TIMM23B (Mitochondrial import inner membrane translocase subunit Tim23B), Homo sapiens

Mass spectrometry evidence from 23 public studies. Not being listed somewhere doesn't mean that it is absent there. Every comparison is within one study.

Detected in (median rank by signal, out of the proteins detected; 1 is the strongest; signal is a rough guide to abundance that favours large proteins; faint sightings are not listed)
• temporal cortex — rank 1000 of 4300 (1 study)
• LNCaP cells — rank 1400 of 2900 (2 studies, 710 to 2100)
• SK-MEL-28 cells — rank 3000 of 11000 (1 study)
• 1321N1 cells — rank 3100 of 11000 (1 study)
• fibroblasts (Homo sapiens with Human betaherpesvirus 5) — rank 2900 of 6900 (1 study)
• NB1 cells — rank 2900 of 6700 (1 study)
• renal proximal tubular epithelial cells — rank 2900 of 6400 (1 study)
• renal proximal tubular epithelial cells (Homo sapiens with BK polyomavirus) — rank 2900 of 6400 (1 study)
• Caco-2 cells — rank 2500 of 4500 (1 study)
• N/TERT-1 keratinocytes — rank 3100 of 6900 (1 study)
• Huh7 cells — rank 3600 of 8900 (2 studies, 3400 to 3900)
• SW480 and SW620 cells — rank 2400 of 3700 (1 study)
• SUM159PT cells — rank 3400 of 7200 (1 study)
• MDA-MB-468 cells — rank 3800 of 8800 (2 studies, 3500 to 4000)
• Caco-2 cells (Homo sapiens with Severe acute respiratory syndrome coronavirus 2) — rank 2900 of 4500 (1 study)
• HCT116 cells — rank 4600 of 11000 (1 study)
• pancreatic duct-like organoids — rank 2900 of 4200 (1 study)
• fibroblasts — rank 3900 of 6800 (1 study)
• Huh7 cells (Homo sapiens with MERS coronavirus) — rank 3900 of 6900 (1 study)
• GSC456 glioblastoma stem cells — rank 4200 of 7000 (1 study)
• LS180 cells — rank 5300 of 11000 (1 study)
• MDA-MB-231 cells — rank 4200 of 6600 (1 study)
• medulloblastoma — rank 4400 of 7200 (1 study)

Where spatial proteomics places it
• mitochondrion — MRC-5 cells, fibroblasts

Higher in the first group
• MG132 (from 2 h after infection) vs no MG132, in vaccinia virus infection at 12 h — human HFFF-TERT fibroblasts — 1.3x (n=3)
• MVA infection (12 h) vs mock-infected (12 h) — PMA-differentiated human THP-1 macrophages — 1.5x (n=2)
• MVA infection with cytosine arabinoside (12 h) vs mock-infected (12 h) — PMA-differentiated human THP-1 macrophages — 1.4x (n=2)

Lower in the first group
• Plasmax vs DMEM culture medium — human CRL-1620 brain cancer cells — quantified only in DMEM (n=3)
• day 12 of HC3X differentiation vs day 0 undifferentiated — human induced pluripotent stem cells undergoing hepatogenic differentiation — 2x (n=4)
• day 20 of HC3X differentiation vs day 0 undifferentiated — human induced pluripotent stem cells undergoing hepatogenic differentiation — 1.6x (n=4)
• 5 uM brequinar (7 days) vs DMSO — human PaTu-8902 pancreatic cancer cells — 1.7x (n=3)

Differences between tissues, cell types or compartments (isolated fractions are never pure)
• membrane/organelle fraction vs cytosol, resting cells — Homo sapiens CD4+ T cells — 12x higher (n=3)